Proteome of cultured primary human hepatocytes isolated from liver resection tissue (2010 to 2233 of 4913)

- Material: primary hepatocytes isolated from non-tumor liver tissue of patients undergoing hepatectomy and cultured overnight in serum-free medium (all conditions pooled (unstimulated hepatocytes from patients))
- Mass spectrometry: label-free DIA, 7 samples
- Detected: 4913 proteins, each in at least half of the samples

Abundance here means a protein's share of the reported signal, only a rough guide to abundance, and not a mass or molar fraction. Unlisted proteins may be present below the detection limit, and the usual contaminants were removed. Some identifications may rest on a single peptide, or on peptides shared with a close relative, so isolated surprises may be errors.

- VKORC1 [Q9BQB6]	31 ppm
- LSM6 [P62312]	31 ppm
- ACOX3 [O15254]	31 ppm
- SEPTIN11 [Q9NVA2]	31 ppm
- PYM1 [Q9BRP8]	31 ppm
- RTRAF [Q9Y224]	31 ppm
- ENO2 [P09104]	31 ppm
- HCFC1 [P51610]	30 ppm
- PIR [O00625]	30 ppm
- IDE [P14735]	30 ppm
- PRPS2 [P11908]	30 ppm
- ME2 [P23368]	30 ppm
- ABCB6 [Q9NP58]	30 ppm
- TRA2B [P62995]	30 ppm
- CSNK2B [P67870]	30 ppm
- HNRNPUL1 [Q9BUJ2]	30 ppm
- SNRPA [P09012]	30 ppm
- HABP2 [Q14520]	30 ppm
- PCTP [Q9UKL6]	30 ppm
- GHITM [Q9H3K2]	30 ppm
- MT2A [P02795]	30 ppm
- RTN3 [O95197]	30 ppm
- NFS1 [Q9Y697]	30 ppm
- SULT1E1 [P49888]	30 ppm
- UBA6 [A0AVT1]	30 ppm
- SF1 [Q15637]	30 ppm
- BAX [Q07812]	30 ppm
- NDUFAB1 [O14561]	30 ppm
- FUNDC2 [Q9BWH2]	30 ppm
- SLC25A18 [Q9H1K4]	30 ppm
- AGPAT2 [O15120]	30 ppm
- GLUD2 [P49448]	30 ppm
- GMDS [O60547]	30 ppm
- M6PR [P20645]	30 ppm
- THRAP3 [Q9Y2W1]	30 ppm
- RAB1A [P62820]	30 ppm
- PLGRKT [Q9HBL7]	30 ppm
- FCGRT [P55899]	30 ppm
- EIF2B5 [Q13144]	30 ppm
- CLPP [Q16740]	29 ppm
- EMC7 [Q9NPA0]	29 ppm
- ACOT12 [Q8WYK0]	29 ppm
- UNG [P13051]	29 ppm
- CPM [P14384]	29 ppm
- ATP5PF [P18859]	29 ppm
- USP47 [Q96K76]	29 ppm
- ZC3HAV1 [Q7Z2W4]	29 ppm
- BCLAF1 [Q9NYF8]	29 ppm
- SEC16A [O15027]	29 ppm
- RBM39 [Q14498]	29 ppm
- AGK [Q53H12]	29 ppm
- ARL8A [Q96BM9]	29 ppm
- ATP13A1 [Q9HD20]	29 ppm
- SLC46A3 [Q7Z3Q1]	29 ppm
- HAO2 [Q9NYQ3]	29 ppm
- SLC6A12 [P48065]	29 ppm
- C8B [P07358]	29 ppm
- CD81 [P60033]	29 ppm
- DENR [O43583]	29 ppm
- LSR [Q86X29]	29 ppm
- MRPL15 [Q9P015]	29 ppm
- CXADR [P78310]	29 ppm
- FRRS1 [Q6ZNA5]	29 ppm
- CDA [P32320]	29 ppm
- CES3 [Q6UWW8]	29 ppm
- CTSG [P08311]	29 ppm
- AHCYL1 [O43865]	29 ppm
- NAP1L1 [P55209]	29 ppm
- CTBP1 [Q13363]	29 ppm
- TUBA1C [Q9BQE3]	29 ppm
- TXN2 [Q99757]	29 ppm
- UNC13C [Q8NB66]	28 ppm
- KPNA3 [O00505]	28 ppm
- COPS6 [Q7L5N1]	28 ppm
- CPVL [Q9H3G5]	28 ppm
- THBS1 [P07996]	28 ppm
- PNKD [Q8N490]	28 ppm
- TK2 [O00142]	28 ppm
- U2AF1 [Q01081]	28 ppm
- YIPF5 [Q969M3]	28 ppm
- ZFYVE19 [Q96K21]	28 ppm
- HGH1 [Q9BTY7]	28 ppm
- PLXNB2 [O15031]	28 ppm
- NAA15 [Q9BXJ9]	28 ppm
- PLD3 [Q8IV08]	28 ppm
- NUDCD2 [Q8WVJ2]	28 ppm
- LMNB2 [Q03252]	28 ppm
- PGP [A6NDG6]	28 ppm
- AZU1 [P20160]	28 ppm
- MRPL4 [Q9BYD3]	28 ppm
- CRP [P02741]	28 ppm
- GPS1 [Q13098]	28 ppm
- IGHA1 [P01876]	28 ppm
- PRMT1 [Q99873]	28 ppm
- TRIM28 [Q13263]	28 ppm
- CD2AP [Q9Y5K6]	28 ppm
- TNS1 [A0A2R8Y4T1]	28 ppm
- PPP2R2A [P63151]	28 ppm
- NENF [Q9UMX5]	28 ppm
- SEC24B [O95487]	28 ppm
- RMND1 [Q9NWS8]	28 ppm
- RPL38 [P63173]	28 ppm
- DHRS3 [O75911]	28 ppm
- VKORC1L1 [A0A3B3ISV4]	28 ppm
- AGPAT3 [Q9NRZ7]	28 ppm
- EML2 [O95834]	28 ppm
- RHOB [P62745]	28 ppm
- KIF13B [Q9NQT8]	27 ppm
- UBL5 [Q9BZL1]	27 ppm
- GNA11 [P29992]	27 ppm
- EMC2 [Q15006]	27 ppm
- BABAM1 [Q9NWV8]	27 ppm
- TMEM43 [Q9BTV4]	27 ppm
- DMD [A0A5H1ZRP9]	27 ppm
- SRXN1 [Q9BYN0]	27 ppm
- DNASE2 [O00115]	27 ppm
- PTPN11 [Q06124]	27 ppm
- NME3 [Q13232]	27 ppm
- LARS2 [Q15031]	27 ppm
- COQ7 [Q99807]	27 ppm
- TMEM97 [Q5BJF2]	27 ppm
- LMO7 [E9PMS6]	27 ppm
- AGMO [Q6ZNB7]	27 ppm
- RPL37A [P61513]	27 ppm
- MTX1 [Q13505]	27 ppm
- CHMP4A [Q9BY43]	27 ppm
- ACYP2 [P14621]	27 ppm
- CELF1 [G5EA30]	27 ppm
- TSPO [P30536]	27 ppm
- NDUFA1 [O15239]	27 ppm
- PCNP [Q8WW12]	27 ppm
- ADSS1 [Q8N142]	27 ppm
- LRRC40 [Q9H9A6]	27 ppm
- DNAJC19 [Q96DA6]	27 ppm
- DGLUCY [H0YB09]	27 ppm
- AIG1 [Q9NVV5]	27 ppm
- SNAP29 [O95721]	26 ppm
- H2BC20P/H2BC19P [Q6DN03]	26 ppm
- PPIAL4C [A0A0B4J2A2]	26 ppm
- PPOX [P50336]	26 ppm
- SLC35A4 [L0R6Q1]	26 ppm
- TAT [P17735]	26 ppm
- CST3 [P01034]	26 ppm
- SRSF9 [Q13242]	26 ppm
- ECPAS [Q5VYK3]	26 ppm
- SCRIB [Q14160]	26 ppm
- TMEM230 [Q96A57]	26 ppm
- RAB8A [P61006]	26 ppm
- GLRX [P35754]	26 ppm
- IST1 [P53990]	26 ppm
- EIF3L [Q9Y262]	26 ppm
- MRPS16 [Q9Y3D3]	26 ppm
- GATD1 [Q8NB37]	26 ppm
- HNRNPH2 [P55795]	26 ppm
- EIF4A3 [P38919]	26 ppm
- CCDC51 [Q96ER9]	26 ppm
- CDIPT [O14735]	26 ppm
- SF3B6 [Q9Y3B4]	26 ppm
- SNX1 [Q13596]	26 ppm
- BID [P55957]	26 ppm
- CCDC25 [Q86WR0]	26 ppm
- CDH1 [P12830]	26 ppm
- AGFG1 [P52594]	26 ppm
- PSMF1 [Q92530]	26 ppm
- HNRNPUL2 [Q1KMD3]	26 ppm
- HSPA4L [O95757]	26 ppm
- PUS1 [Q9Y606]	26 ppm
- TBC1D24 [Q9ULP9]	26 ppm
- SDCBP [O00560]	26 ppm
- ATG3 [Q9NT62]	26 ppm
- OGFR [Q9NZT2]	26 ppm
- AHSG [P02765]	26 ppm
- RTN4IP1 [Q8WWV3]	26 ppm
- ARIH1 [Q9Y4X5]	26 ppm
- CLCC1 [Q96S66]	26 ppm
- NPTN [Q9Y639]	26 ppm
- HDAC1 [Q13547]	26 ppm
- APBB1IP [Q7Z5R6]	26 ppm
- NUDT19 [A8MXV4]	26 ppm
- HCCS [P53701]	26 ppm
- ARMT1 [Q9H993]	25 ppm
- TPD52 [P55327]	25 ppm
- UBE4A [Q14139]	25 ppm
- HBA2 [G3V1N2]	25 ppm
- ENY2 [Q9NPA8]	25 ppm
- CLTB [P09497]	25 ppm
- TBCB [Q99426]	25 ppm
- DNAJC8 [O75937]	25 ppm
- GSPT2 [Q8IYD1]	25 ppm
- ATXN2L [Q8WWM7]	25 ppm
- RANBP2 [P49792]	25 ppm
- ABI1 [Q8IZP0]	25 ppm
- HSD3B7 [Q9H2F3]	25 ppm
- AFDN [P55196]	25 ppm
- BCL2L1 [Q07817]	25 ppm
- RABGGTB [P53611]	25 ppm
- ROMO1 [P60602]	25 ppm
- PARD3 [Q8TEW0]	25 ppm
- EIF2AK2 [P19525]	25 ppm
- CROT [Q9UKG9]	25 ppm
- EIF1AX [P47813]	25 ppm
- NRAS [P01111]	25 ppm
- NMRK1 [Q9NWW6]	25 ppm
- PCYT1A [P49585]	25 ppm
- COPS4 [Q9BT78]	25 ppm
- OSTF1 [Q92882]	25 ppm
- TNS2 [Q63HR2]	25 ppm
- SMAP2 [Q8WU79]	25 ppm
- VPS36 [Q86VN1]	25 ppm
- EPN1 [Q9Y6I3]	25 ppm
- CYP2C18 [P33260]	25 ppm
- SLC27A4 [Q6P1M0]	25 ppm
- SLC19A3 [Q9BZV2]	25 ppm
- DYNC1LI1 [Q9Y6G9]	25 ppm
- NDUFAF3 [Q9BU61]	25 ppm
- SCAMP3 [O14828]	25 ppm
- STUB1 [Q9UNE7]	25 ppm
- MRI1 [Q9BV20]	25 ppm
- DPM3 [Q9P2X0]	24 ppm
- PPM1B [O75688]	24 ppm
- PIN1 [Q13526]	24 ppm
- ARFGAP3 [Q9NP61]	24 ppm
- SLC25A46 [Q96AG3]	24 ppm
- MAN2B1 [O00754]	24 ppm